# ysmA Uncharacterized protein YsmA, Bacillus subtilis

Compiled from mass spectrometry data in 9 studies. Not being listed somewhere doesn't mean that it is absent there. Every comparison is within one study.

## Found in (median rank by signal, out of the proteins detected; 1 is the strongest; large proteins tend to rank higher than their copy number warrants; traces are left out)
* spores and germinating cells: #810 of 1500 (1 study)
* cultured cells: #1100 of 1700 (5 studies, 810 to 1300)
* spores: #1100 of 1800 (1 study)
* pellicle biofilm: #1400 of 2500 (1 study)

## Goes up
* Bacillus subtilis PY79 cells with clean deletion of rsbRA-rsbS and all other stressosome components | 3% ethanol (60 min) vs untreated, in stressosome deletion strain | 2.1-fold (n=3)
* Bacillus subtilis PY79 cells with stop codons in rsbRA and rsbS and deletion of other stressosome components | 3% ethanol (60 min) vs untreated, in rsbRA/rsbS stop-codon strain | 1.6-fold (n=3)

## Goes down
* pellicle biofilm of Bacillus subtilis NCIB 3610 | 20 h vs 8 h of biofilm growth | 1.5-fold (n=3)